## secB (Protein-export protein SecB) in Proteus mirabilis

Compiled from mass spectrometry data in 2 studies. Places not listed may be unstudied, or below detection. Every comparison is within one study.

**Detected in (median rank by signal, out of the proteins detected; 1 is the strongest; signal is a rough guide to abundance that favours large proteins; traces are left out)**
  biofilm (Proteus mirabilis with Escherichia coli) | no. 60 of 5300 (1 study)
  biofilm (Proteus mirabilis with Escherichia coli with Enterococcus faecalis) | no. 88 of 5700 (1 study)
  biofilm (Proteus mirabilis with Enterococcus faecalis) | no. 97 of 5000 (1 study)
  cultured cells | no. 430 of 1700 (1 study)